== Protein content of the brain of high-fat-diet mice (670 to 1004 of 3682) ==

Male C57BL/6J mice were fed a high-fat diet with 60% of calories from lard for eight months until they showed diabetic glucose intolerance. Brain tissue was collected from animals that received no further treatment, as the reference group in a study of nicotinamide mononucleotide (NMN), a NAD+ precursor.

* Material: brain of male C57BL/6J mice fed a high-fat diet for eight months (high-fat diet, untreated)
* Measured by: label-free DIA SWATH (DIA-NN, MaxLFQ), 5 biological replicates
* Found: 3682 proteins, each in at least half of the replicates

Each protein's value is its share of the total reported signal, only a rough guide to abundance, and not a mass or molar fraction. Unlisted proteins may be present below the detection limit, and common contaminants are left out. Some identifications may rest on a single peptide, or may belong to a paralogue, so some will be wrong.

* Matr3, Matrin-3 [Q8K310]; 0.029%
* Glrx, Glutaredoxin-1 [Q9QUH0]; 0.029%
* Tubb2b, Tubulin beta-2B chain [Q9CWF2]; 0.029%
* Psd3, PH and SEC7 domain-containing protein 3 [Q2PFD7]; 0.029%
* Lsmem1, Leucine-rich single-pass membrane protein 1 [Q3UQS2]; 0.029%
* Eef1d, Elongation factor 1-delta [P57776]; 0.029%
* Cdk5, Cyclin-dependent kinase 5 [P49615]; 0.029%
* Sars1, Serine--tRNA ligase, cytoplasmic [P26638]; 0.029%
* Myl12b, Myosin regulatory light chain 12B [Q3THE2]; 0.029%
* Rpl10a, Large ribosomal subunit protein uL1 [P53026]; 0.029%
* Aldh1l1, Cytosolic 10-formyltetrahydrofolate dehydrogenase [Q8R0Y6]; 0.029%
* Tollip, Toll-interacting protein [Q9QZ06]; 0.029%
* Rtn3, Reticulon-3 [Q9ES97]; 0.028%
* Gad1, Glutamate decarboxylase 1 [P48318]; 0.028%
* Pfkl, ATP-dependent 6-phosphofructokinase, liver type [P12382]; 0.028%
* Prkacb, cAMP-dependent protein kinase catalytic subunit beta [P68181]; 0.028%
* Prkar2b, cAMP-dependent protein kinase type II-beta regulatory subunit [P31324]; 0.028%
* Eps15l1, Epidermal growth factor receptor substrate 15-like 1 [Q60902]; 0.028%
* Gabarapl2, Gamma-aminobutyric acid receptor-associated protein-like 2 [P60521]; 0.028%
* Lgi1, Leucine-rich glioma-inactivated protein 1 [Q9JIA1]; 0.028%
* Gars1, Glycine--tRNA ligase [Q9CZD3]; 0.028%
* Ncs1, Neuronal calcium sensor 1 [Q8BNY6]; 0.028%
* Arhgap44, Rho GTPase-activating protein 44 [Q5SSM3]; 0.028%
* Septin9, Septin-9 [Q80UG5]; 0.028%
* Cdc42, Cell division control protein 42 homolog [P60766]; 0.028%
* Dpp10, Inactive dipeptidyl peptidase 10 [Q6NXK7]; 0.028%
* Eif4a1, Eukaryotic initiation factor 4A-I [P60843]; 0.028%
* L1cam, Neural cell adhesion molecule L1 [P11627]; 0.028%
* Ddx39b, Spliceosome RNA helicase Ddx39b [Q9Z1N5]; 0.027%
* Inf2, Inverted formin-2 [Q0GNC1]; 0.027%
* Vat1, Synaptic vesicle membrane protein VAT-1 homolog [Q62465]; 0.027%
* Rps16, Small ribosomal subunit protein uS9 [P14131]; 0.027%
* Timm9, Mitochondrial import inner membrane translocase subunit Tim9 [Q9WV98]; 0.027%
* Blmh, Bleomycin hydrolase [Q8R016]; 0.027%
* Atp5mg, ATP synthase F(0) complex subunit g, mitochondrial [Q9CPQ8]; 0.027%
* Arhgap23, Rho GTPase-activating protein 23 [Q69ZH9]; 0.027%
* Prrt3, Proline-rich transmembrane protein 3 [Q6PE13]; 0.027%
* Khsrp, Far upstream element-binding protein 2 [Q3U0V1]; 0.027%
* Ndufb9, NADH dehydrogenase [ubiquinone] 1 beta subcomplex subunit 9 [Q9CQJ8]; 0.027%
* S1pr1, Sphingosine 1-phosphate receptor 1 [O08530]; 0.027%
* P4hb, Protein disulfide-isomerase [P09103]; 0.027%
* Purb, Transcriptional regulator protein Pur-beta [O35295]; 0.027%
* Set, Protein SET [Q9EQU5]; 0.027%
* Herc4, Probable E3 ubiquitin-protein ligase HERC4 [Q6PAV2]; 0.027%
* Ahsa1, Activator of 90 kDa heat shock protein ATPase homolog 1 [Q8BK64]; 0.027%
* Copa, Coatomer subunit alpha [Q8CIE6]; 0.027%
* Dpysl3, Dihydropyrimidinase-related protein 3 [Q62188]; 0.027%
* Esd, S-formylglutathione hydrolase [Q9R0P3]; 0.027%
* Stx12, Syntaxin-12 [Q9ER00]; 0.026%
* Rab2a, Ras-related protein Rab-2A [P53994]; 0.026%
* Crip2, Cysteine-rich protein 2 [Q9DCT8]; 0.026%
* Map2k1, Dual specificity mitogen-activated protein kinase kinase 1 [P31938]; 0.026%
* Kiaa0513, Uncharacterized protein KIAA0513 [Q8R0A7]; 0.026%
* Gtpbp1, GTP-binding protein 1 [O08582]; 0.026%
* Meioc, Meiosis-specific coiled-coil domain-containing protein MEIOC [A2AG06]; 0.026%
* Arfgef3, Brefeldin A-inhibited guanine nucleotide-exchange protein 3 [Q3UGY8]; 0.026%
* Snx12, Sorting nexin-12 [O70493]; 0.026%
* Rps26, Small ribosomal subunit protein eS26 [P62855]; 0.026%
* Pfas, Phosphoribosylformylglycinamidine synthase [Q5SUR0]; 0.026%
* Ddx6, Probable ATP-dependent RNA helicase DDX6 [P54823]; 0.026%
* Dnajc11, DnaJ homolog subfamily C member 11 [Q5U458]; 0.026%
* Gfm1, Elongation factor G, mitochondrial [Q8K0D5]; 0.026%
* Srsf1, Serine/arginine-rich splicing factor 1 [Q6PDM2]; 0.026%
* Necab2, N-terminal EF-hand calcium-binding protein 2 [Q91ZP9]; 0.026%
* Nono, Non-POU domain-containing octamer-binding protein [Q99K48]; 0.026%
* Slc8a1, Sodium/calcium exchanger 1 [P70414]; 0.026%
* Caprin1, Caprin-1 [Q60865]; 0.026%
* Cend1, Cell cycle exit and neuronal differentiation protein 1 [Q9JKC6]; 0.026%
* Epb41l1, Band 4.1-like protein 1 [Q9Z2H5]; 0.026%
* Rpl27a, Large ribosomal subunit protein uL15 [P14115]; 0.025%
* Rhob, Rho-related GTP-binding protein RhoB [P62746]; 0.025%
* Fasn, Fatty acid synthase [P19096]; 0.025%
* Acat2, Acetyl-CoA acetyltransferase, cytosolic [Q8CAY6]; 0.025%
* Pygm, Glycogen phosphorylase, muscle form [Q9WUB3]; 0.025%
* Cndp2, Cytosolic non-specific dipeptidase [Q9D1A2]; 0.025%
* Ndufa7, NADH dehydrogenase [ubiquinone] 1 alpha subcomplex subunit 7 [Q9Z1P6]; 0.025%
* Asrgl1, Isoaspartyl peptidase/L-asparaginase [Q8C0M9]; 0.025%
* Rhoa, Transforming protein RhoA [Q9QUI0]; 0.025%
* Rpl11, Large ribosomal subunit protein uL5 [Q9CXW4]; 0.025%
* Hras, GTPase HRas [Q61411]; 0.025%
* Serpina1a, Alpha-1-antitrypsin 1-1 [P07758]; 0.025%
* Rab3c, Ras-related protein Rab-3C [P62823]; 0.025%
* Them6, Protein THEM6 [Q80ZW2]; 0.025%
* Ndufs5, NADH dehydrogenase [ubiquinone] iron-sulfur protein 5 [Q99LY9]; 0.025%
* Nrcam, Neuronal cell adhesion molecule [Q810U4]; 0.025%
* Sf3a3, Splicing factor 3A subunit 3 [Q9D554]; 0.025%
* Ctsb, Cathepsin B [P10605]; 0.025%
* Pgp, Glycerol-3-phosphate phosphatase [Q8CHP8]; 0.025%
* Psma7, Proteasome subunit alpha type-7 [Q9Z2U0]; 0.025%
* Tomm22, Mitochondrial import receptor subunit TOM22 homolog [Q9CPQ3]; 0.025%
* Arl6ip5, PRA1 family protein 3 [Q8R5J9]; 0.025%
* Atp5if1, ATPase inhibitor, mitochondrial [O35143]; 0.025%
* Ndufb1, NADH dehydrogenase [ubiquinone] 1 beta subcomplex subunit 1 [P0DN34]; 0.024%
* Gng4, Guanine nucleotide-binding protein G(I)/G(S)/G(O) subunit gamma-4 [P50153]; 0.024%
* Eml5, Echinoderm microtubule-associated protein-like 5 [Q8BQM8]; 0.024%, seen in 4 of 5
* Trappc2l, Trafficking protein particle complex subunit 2-like protein [Q9JME7]; 0.024%
* Hsbp1, Heat shock factor-binding protein 1 [Q9CQZ1]; 0.024%
* Ppm1e, Protein phosphatase 1E [Q80TL0]; 0.024%
* Srm, Spermidine synthase [Q64674]; 0.024%
* Dmxl2, DmX-like protein 2 [Q8BPN8]; 0.024%
* Rala, Ras-related protein Ral-A [P63321]; 0.024%
* Slc25a13, Electrogenic aspartate/glutamate antiporter SLC25A13, mitochondrial [Q9QXX4]; 0.024%
* Gdap1, Ganglioside-induced differentiation-associated protein 1 [O88741]; 0.024%
* Rps11, Small ribosomal subunit protein uS17 [P62281]; 0.024%
* Cyb5r3, NADH-cytochrome b5 reductase 3 [Q9DCN2]; 0.024%
* Slc6a17, Sodium-dependent neutral amino acid transporter SLC6A17 [Q8BJI1]; 0.024%
* Rps12, Small ribosomal subunit protein eS12 [P63323]; 0.024%
* Pde1a, Dual specificity calcium/calmodulin-dependent 3',5'-cyclic nucleotide phosphodiesterase 1A [Q61481]; 0.024%
* Iqsec1, IQ motif and SEC7 domain-containing protein 1 [Q8R0S2]; 0.024%
* Celf2, CUGBP Elav-like family member 2 [Q9Z0H4]; 0.024%
* Flot1, Flotillin-1 [O08917]; 0.024%
* Gad2, Glutamate decarboxylase 2 [P48320]; 0.024%
* Hpcal1, Hippocalcin-like protein 1 [P62748]; 0.024%
* Fam162a, Protein FAM162A [Q9D6U8]; 0.024%
* Mtarc2, Mitochondrial amidoxime reducing component 2 [Q922Q1]; 0.024%
* Rpl23, Large ribosomal subunit protein uL14 [P62830]; 0.024%
* Dlg1, Disks large homolog 1 [Q811D0]; 0.024%
* Opa1, Dynamin-like GTPase OPA1, mitochondrial [P58281]; 0.024%
* Ndufs6, NADH dehydrogenase [ubiquinone] iron-sulfur protein 6, mitochondrial [P52503]; 0.024%
* Actbl2, Beta-actin-like protein 2 [Q8BFZ3]; 0.024%
* Impact, Protein IMPACT [O55091]; 0.024%
* Nipsnap2, Protein NipSnap homolog 2 [O55126]; 0.024%
* Ppme1, Protein phosphatase methylesterase 1 [Q8BVQ5]; 0.024%
* Tln2, Talin-2 [Q71LX4]; 0.023%
* Pgk2, Phosphoglycerate kinase 2 [P09041]; 0.023%, seen in 4 of 5
* Septin11, Septin-11 [Q8C1B7]; 0.023%
* Rpl30, Large ribosomal subunit protein eL30 [P62889]; 0.023%
* Cab39, Calcium-binding protein 39 [Q06138]; 0.023%
* Hnrnpm, Heterogeneous nuclear ribonucleoprotein M [Q9D0E1]; 0.023%
* Actr3b, Actin-related protein 3B [Q641P0]; 0.023%
* Rtn4, Reticulon-4 [Q99P72]; 0.023%
* Fxyd7, FXYD domain-containing ion transport regulator 7 [P59648]; 0.023%
* Rap2b, Ras-related protein Rap-2b [P61226]; 0.023%
* Gria2, Glutamate receptor 2 [P23819]; 0.023%
* Srsf7, Serine/arginine-rich splicing factor 7 [Q8BL97]; 0.023%
* Ppib, Peptidyl-prolyl cis-trans isomerase B [P24369]; 0.023%
* Eif4b, Eukaryotic translation initiation factor 4B [Q8BGD9]; 0.023%
* Acyp1, Acylphosphatase-1 [P56376]; 0.023%
* Hnrnpul2, Heterogeneous nuclear ribonucleoprotein U-like protein 2 [Q00PI9]; 0.023%
* Syt5, Synaptotagmin-5 [Q9R0N5]; 0.023%
* Hnrnpdl, Heterogeneous nuclear ribonucleoprotein D-like [Q9Z130]; 0.023%
* Adk, Adenosine kinase [P55264]; 0.023%
* Dnaja2, DnaJ homolog subfamily A member 2 [Q9QYJ0]; 0.023%
* Myg1, MYG1 exonuclease [Q9JK81]; 0.022%
* Hsd17b10, 3-hydroxyacyl-CoA dehydrogenase type-2 [O08756]; 0.022%
* Pcmt1, Protein-L-isoaspartate(D-aspartate) O-methyltransferase [P23506]; 0.022%
* Lin7c, Protein lin-7 homolog C [O88952]; 0.022%
* Fbxo2, F-box only protein 2 [Q80UW2]; 0.022%
* Ykt6, Synaptobrevin homolog YKT6 [Q9CQW1]; 0.022%
* Npm1, Nucleophosmin [Q61937]; 0.022%
* Psma5, Proteasome subunit alpha type-5 [Q9Z2U1]; 0.022%
* Lgals1, Galectin-1 [P16045]; 0.022%
* Prxl2a, Peroxiredoxin-like 2A [Q9CYH2]; 0.022%
* Prrt2, Proline-rich transmembrane protein 2 [E9PUL5]; 0.022%
* Trim9, E3 ubiquitin-protein ligase TRIM9 [Q8C7M3]; 0.022%
* Cpt2, Carnitine O-palmitoyltransferase 2, mitochondrial [P52825]; 0.022%
* Pgd, 6-phosphogluconate dehydrogenase, decarboxylating [Q9DCD0]; 0.022%
* Nrxn1; 0.022%
* Diras2, GTP-binding protein Di-Ras2 [Q5PR73]; 0.022%
* Fkbp2, Peptidyl-prolyl cis-trans isomerase FKBP2 [P45878]; 0.022%
* Cyp46a1, Cholesterol 24-hydroxylase [Q9WVK8]; 0.022%
* Ndufb5, NADH dehydrogenase [ubiquinone] 1 beta subcomplex subunit 5, mitochondrial [Q9CQH3]; 0.022%
* Snrpe, Small nuclear ribonucleoprotein E [P62305]; 0.022%
* Hadha, Trifunctional enzyme subunit alpha, mitochondrial [Q8BMS1]; 0.022%
* Lynx1, Ly-6/neurotoxin-like protein 1 [P0DP60]; 0.022%
* Glod4, Glyoxalase domain-containing protein 4 [Q9CPV4]; 0.022%
* Apoo, MICOS complex subunit Mic26 [Q9DCZ4]; 0.021%
* Grm3, Metabotropic glutamate receptor 3 [Q9QYS2]; 0.021%
* Fus, RNA-binding protein FUS [P56959]; 0.021%
* Bsn, Protein bassoon [O88737]; 0.021%
* Tpm1, Tropomyosin alpha-1 chain [P58771]; 0.021%
* Ccny, Cyclin-Y [Q8BGU5]; 0.021%
* Ass1, Argininosuccinate synthase [P16460]; 0.021%
* Vat1l, Synaptic vesicle membrane protein VAT-1 homolog-like [Q80TB8]; 0.021%
* Rab18, Ras-related protein Rab-18 [P35293]; 0.021%
* Gnb5, Guanine nucleotide-binding protein subunit beta-5 [P62881]; 0.021%
* Csnk2b, Casein kinase II subunit beta [P67871]; 0.021%
* Gdap1l1, Ganglioside-induced differentiation-associated protein 1-like 1 [Q8VE33]; 0.021%
* Apoa1, Apolipoprotein A-I [Q00623]; 0.021%
* Dlg2, Disks large homolog 2 [Q91XM9]; 0.021%
* Cdipt, CDP-diacylglycerol--inositol 3-phosphatidyltransferase [Q8VDP6]; 0.021%
* Git1, ARF GTPase-activating protein GIT1 [Q68FF6]; 0.021%
* Spr, Sepiapterin reductase [Q64105]; 0.021%
* Mtpn, Myotrophin [P62774]; 0.021%
* Itpa, Inosine triphosphate pyrophosphatase [Q9D892]; 0.021%
* Psip1, PC4 and SFRS1-interacting protein [Q99JF8]; 0.021%
* Scn2b, Sodium channel regulatory subunit beta-2 [Q56A07]; 0.021%
* Pitpna, Phosphatidylinositol transfer protein alpha isoform [P53810]; 0.021%
* Macf1; 0.021%
* Dctn3, Dynactin subunit 3 [Q9Z0Y1]; 0.021%
* Syn3, Synapsin-3 [Q8JZP2]; 0.021%
* Dync1li1, Cytoplasmic dynein 1 light intermediate chain 1 [Q8R1Q8]; 0.021%
* Trappc3, Trafficking protein particle complex subunit 3 [O55013]; 0.021%
* Mgll, Monoglyceride lipase [O35678]; 0.021%
* Them4, Acyl-coenzyme A thioesterase THEM4 [Q3UUI3]; 0.021%
* Map1lc3b, Microtubule-associated protein 1 light chain 3 beta [Q9CQV6]; 0.021%
* Pacs1, Phosphofurin acidic cluster sorting protein 1 [Q8K212]; 0.021%
* Atp5mk, ATP synthase F(0) complex subunit k, mitochondrial [Q78IK2]; 0.021%
* Mtnd1, NADH-ubiquinone oxidoreductase chain 1 [P03888]; 0.021%
* Ddx5, Probable ATP-dependent RNA helicase DDX5 [Q61656]; 0.021%
* Eif4a2, Eukaryotic initiation factor 4A-II [P10630]; 0.021%
* Psma6, Proteasome subunit alpha type-6 [Q9QUM9]; 0.021%
* Rps18, Small ribosomal subunit protein uS13 [P62270]; 0.021%
* Copz1, Coatomer subunit zeta-1 [P61924]; 0.021%
* Sec13, Protein SEC13 homolog [Q9D1M0]; 0.021%
* Gps1, COP9 signalosome complex subunit 1 [Q99LD4]; 0.021%
* Dars1, Aspartate--tRNA ligase, cytoplasmic [Q922B2]; 0.021%
* Tsr2, Pre-rRNA-processing protein TSR2 homolog [Q8C8T8]; 0.021%
* Coro1b, Coronin-1B [Q9WUM3]; 0.021%
* Isoc2a, Isochorismatase domain-containing protein 2A [P85094]; 0.021%
* Fis1, Mitochondrial fission 1 protein [Q9CQ92]; 0.021%
* Pdia6, Protein disulfide-isomerase A6 [Q922R8]; 0.02%
* Osbpl1a, Oxysterol-binding protein-related protein 1 [Q91XL9]; 0.02%
* Ilf2, Interleukin enhancer-binding factor 2 [Q9CXY6]; 0.02%
* Cstb, Cystatin-B [Q62426]; 0.02%
* Acin1, Apoptotic chromatin condensation inducer in the nucleus [Q9JIX8]; 0.02%
* Aldh7a1, Alpha-aminoadipic semialdehyde dehydrogenase [Q9DBF1]; 0.02%
* Bsg, Basigin [P18572]; 0.02%
* Ppp1cb, Serine/threonine-protein phosphatase PP1-beta catalytic subunit [P62141]; 0.02%
* Rad23b, UV excision repair protein RAD23 homolog B [P54728]; 0.02%
* Nme2, Nucleoside diphosphate kinase B [Q01768]; 0.02%
* Aars1, Alanine--tRNA ligase, cytoplasmic [Q8BGQ7]; 0.02%
* Hexb, Beta-hexosaminidase subunit beta [P20060]; 0.02%
* Sfxn5, Sideroflexin-5 [Q925N0]; 0.02%
* Txndc17, Thioredoxin domain-containing protein 17 [Q9CQM5]; 0.02%
* Cacna2d2, Voltage-dependent calcium channel subunit alpha-2/delta-2 [Q6PHS9]; 0.02%
* Slc6a1, Sodium- and chloride-dependent GABA transporter 1 [P31648]; 0.02%
* Wdr7, WD repeat-containing protein 7 [Q920I9]; 0.02%
* Preb, Guanine nucleotide-exchange factor SEC12 [Q9WUQ2]; 0.02%
* Grb2, Growth factor receptor-bound protein 2 [Q60631]; 0.02%
* Hnrnpl, Heterogeneous nuclear ribonucleoprotein L [Q8R081]; 0.02%
* Hapln2, Hyaluronan and proteoglycan link protein 2 [Q9ESM3]; 0.02%
* Atp2b4, Plasma membrane calcium-transporting ATPase 4 [Q6Q477]; 0.02%
* Ndufb6, NADH dehydrogenase [ubiquinone] 1 beta subcomplex subunit 6 [Q3UIU2]; 0.02%
* Brsk1, Serine/threonine-protein kinase BRSK1 [Q5RJI5]; 0.02%
* Iars2, Isoleucine--tRNA ligase, mitochondrial [Q8BIJ6]; 0.02%
* Tst, Thiosulfate sulfurtransferase [P52196]; 0.02%
* Lxn, Latexin [P70202]; 0.02%
* Arhgap22, Rho GTPase-activating protein 22 [Q8BL80]; 0.02%
* Oxr1, Oxidation resistance protein 1 [Q4KMM3]; 0.02%
* Ca3, Carbonic anhydrase 3 [P16015]; 0.02%
* Atp8a1, Phospholipid-transporting ATPase IA [P70704]; 0.02%
* Glrx3, Glutaredoxin-3 [Q9CQM9]; 0.02%
* Ctnna2, Catenin alpha-2 [Q61301]; 0.02%
* Fermt2, Fermitin family homolog 2 [Q8CIB5]; 0.02%
* Snx2, Sorting nexin-2 [Q9CWK8]; 0.02%
* Psma2, Proteasome subunit alpha type-2 [P49722]; 0.02%
* Flad1, FAD synthase [Q8R123]; 0.02%
* Ugp2, UTP--glucose-1-phosphate uridylyltransferase [Q91ZJ5]; 0.02%
* Gnas; 0.02%
* Scp2, Sterol carrier protein 2 [P32020]; 0.02%
* Mtch1, Mitochondrial carrier homolog 1 [Q791T5]; 0.02%
* Pip5k1c, Phosphatidylinositol 4-phosphate 5-kinase type-1 gamma [O70161]; 0.02%
* Maob, Amine oxidase [flavin-containing] B [Q8BW75]; 0.02%
* Fdps, Farnesyl pyrophosphate synthase [Q920E5]; 0.019%
* Bpnt1, 3'(2'),5'-bisphosphate nucleotidase 1 [Q9Z0S1]; 0.019%
* Cpe, Carboxypeptidase E [Q00493]; 0.019%
* Ttyh1, Protein tweety homolog 1 [Q9D3A9]; 0.019%
* Psmb6, Proteasome subunit beta type-6 [Q60692]; 0.019%
* Lta4h, Leukotriene A-4 hydrolase [P24527]; 0.019%
* Stmn2, Stathmin-2 [P55821]; 0.019%
* Ndufa12, NADH dehydrogenase [ubiquinone] 1 alpha subcomplex subunit 12 [Q7TMF3]; 0.019%
* Ppp2r2a, Serine/threonine-protein phosphatase 2A 55 kDa regulatory subunit B alpha isoform [Q6P1F6]; 0.019%
* Rps3a, Small ribosomal subunit protein eS1 [P97351]; 0.019%
* Lonp1, Lon protease homolog, mitochondrial [Q8CGK3]; 0.019%
* Sccpdh, Saccharopine dehydrogenase-like oxidoreductase [Q8R127]; 0.019%
* Scg2, Secretogranin-2 [Q03517]; 0.019%
* Gap43, Neuromodulin [P06837]; 0.019%
* Ptk2b, Protein-tyrosine kinase 2-beta [Q9QVP9]; 0.019%
* Timm13, Mitochondrial import inner membrane translocase subunit Tim13 [P62075]; 0.019%
* Unc13a, Protein unc-13 homolog A [Q4KUS2]; 0.019%
* Rplp0, Large ribosomal subunit protein uL10 [P14869]; 0.019%
* Plcl1, Inactive phospholipase C-like protein 1 [Q3USB7]; 0.019%
* Adcy5, Adenylate cyclase type 5 [P84309]; 0.019%
* Gsk3b, Glycogen synthase kinase-3 beta [Q9WV60]; 0.019%
* Mpp2, MAGUK p55 subfamily member 2 [Q9WV34]; 0.019%
* Chid1, Chitinase domain-containing protein 1 [Q922Q9]; 0.019%
* Pgls, 6-phosphogluconolactonase [Q9CQ60]; 0.019%
* Dnm2, Dynamin-2 [P39054]; 0.019%
* Clint1, Clathrin interactor 1 [Q99KN9]; 0.019%
* Acadl, Long-chain specific acyl-CoA dehydrogenase, mitochondrial [P51174]; 0.019%
* Smchd1, Structural maintenance of chromosomes flexible hinge domain-containing protein 1 [Q6P5D8]; 0.019%
* Synpr, Synaptoporin [Q8BGN8]; 0.019%
* Srr, Serine racemase [Q9QZX7]; 0.019%
* Erp29, Endoplasmic reticulum resident protein 29 [P57759]; 0.019%
* Itpka, Inositol-trisphosphate 3-kinase A [Q8R071]; 0.019%
* Abi1, Abl interactor 1 [Q8CBW3]; 0.019%
* Ak4, Adenylate kinase 4, mitochondrial [Q9WUR9]; 0.019%
* Gnpda2, Glucosamine-6-phosphate deaminase 2 [Q9CRC9]; 0.019%
* Tuba8, Tubulin alpha-8 chain [Q9JJZ2]; 0.019%
* Ndrg4, Protein NDRG4 [Q8BTG7]; 0.019%
* Ganab, Neutral alpha-glucosidase AB [Q8BHN3]; 0.019%
* RTRAF, RNA transcription, translation and transport factor protein [Q9CQE8]; 0.019%
* Pals2, Protein PALS2 [Q9JLB0]; 0.018%
* Epn1, Epsin-1 [Q80VP1]; 0.018%
* Lingo1, Leucine-rich repeat and immunoglobulin-like domain-containing nogo receptor-interacting protein 1 [Q9D1T0]; 0.018%
* Dync1i1, Cytoplasmic dynein 1 intermediate chain 1 [O88485]; 0.018%
* Lrrc59, Leucine-rich repeat-containing protein 59 [Q922Q8]; 0.018%
* Tardbp, TAR DNA-binding protein 43 [Q921F2]; 0.018%
* Plpp3, Phospholipid phosphatase 3 [Q99JY8]; 0.018%
* Sacm1l, Phosphatidylinositol-3-phosphatase SAC1 [Q9EP69]; 0.018%
* Wipf3, WAS/WASL-interacting protein family member 3 [P0C7L0]; 0.018%
* Scrn3, Secernin-3 [Q3TMH2]; 0.018%
* Fabp7, Fatty acid-binding protein, brain [P51880]; 0.018%
* Pfdn6, Prefoldin subunit 6 [Q03958]; 0.018%
* Slc38a3, Sodium-coupled neutral amino acid transporter 3 [Q9DCP2]; 0.018%
* Ubxn6, UBX domain-containing protein 6 [Q99PL6]; 0.018%
* Cdc37, Hsp90 co-chaperone Cdc37 [Q61081]; 0.018%
* Ndufa1, NADH dehydrogenase [ubiquinone] 1 alpha subcomplex subunit 1 [O35683]; 0.018%
* Bphl, Serine hydrolase BPHL [Q8R164]; 0.018%
* Kif2a, Kinesin-like protein KIF2A [P28740]; 0.018%
* Tprg1l, Tumor protein p63-regulated gene 1-like protein [Q9DBS2]; 0.018%
* Septin2, Septin-2 [P42208]; 0.018%
* Arl3, ADP-ribosylation factor-like protein 3 [Q9WUL7]; 0.018%
* Cplx1, Complexin-1 [P63040]; 0.018%
* Rasal1, RasGAP-activating-like protein 1 [Q9Z268]; 0.018%
* Cps1, Carbamoyl-phosphate synthase [ammonia], mitochondrial [Q8C196]; 0.018%
* Csnk2a1, Casein kinase II subunit alpha [Q60737]; 0.018%
* Psmb7, Proteasome subunit beta type-7 [P70195]; 0.018%
* Rps4x, Small ribosomal subunit protein eS4 [P62702]; 0.018%
* Hacd3, Very-long-chain (3R)-3-hydroxyacyl-CoA dehydratase 3 [Q8K2C9]; 0.018%
* Gja1, Gap junction alpha-1 protein [P23242]; 0.018%
* Dlg3, Disks large homolog 3 [P70175]; 0.018%
* Hnrnpa0, Heterogeneous nuclear ribonucleoprotein A0 [Q9CX86]; 0.018%
* Rgs7, Regulator of G-protein signaling 7 [O54829]; 0.018%
* Rab6a, Ras-related protein Rab-6A [P35279]; 0.018%
* Clu, Clusterin [Q06890]; 0.018%
* Kiaa1549, UPF0606 protein KIAA1549 [Q68FD9]; 0.018%
* Prps1, Ribose-phosphate pyrophosphokinase 1 [Q9D7G0]; 0.018%
* Wdr37, WD repeat-containing protein 37 [Q8CBE3]; 0.018%
* Adam23, Disintegrin and metalloproteinase domain-containing protein 23 [Q9R1V7]; 0.018%
* Prodh, Proline dehydrogenase 1, mitochondrial [Q9WU79]; 0.018%
* Dnpep, Aspartyl aminopeptidase [Q9Z2W0]; 0.017%
* Mapre2, Microtubule-associated protein RP/EB family member 2 [Q8R001]; 0.017%
* Cul5, Cullin-5 [Q9D5V5]; 0.017%